## Homo sapiens KIAA2012 – Uncharacterized protein KIAA2012

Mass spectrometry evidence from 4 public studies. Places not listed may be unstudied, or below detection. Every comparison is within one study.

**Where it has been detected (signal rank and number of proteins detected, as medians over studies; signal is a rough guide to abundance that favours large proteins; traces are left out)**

- prostate: rank 1300 of 2500 (1 study)
- monocytes (Homo sapiens with Zika virus): rank 1900 of 2800 (1 study)
- iPSC-derived cardiomyocytes: rank 3600 of 6000 (1 study)

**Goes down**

- human ReNcell neural stem cells differentiated into neurons; day 3 vs day 0 of neuronal induction, 2D culture: 1.5x (n=2)
- human ReNcell neural stem cells differentiated into neurons; day 8 vs day 0 of neuronal induction, 2D culture: 2.7x (n=2)
- human ReNcell neural stem cells differentiated into neurons; day 18 vs day 0 of neuronal induction, 2D culture: 2x (n=2)
- human ReNcell neural stem cells differentiated into neurons; day 18 vs day 0 of neuronal induction, 3D culture: 1.6x (n=2)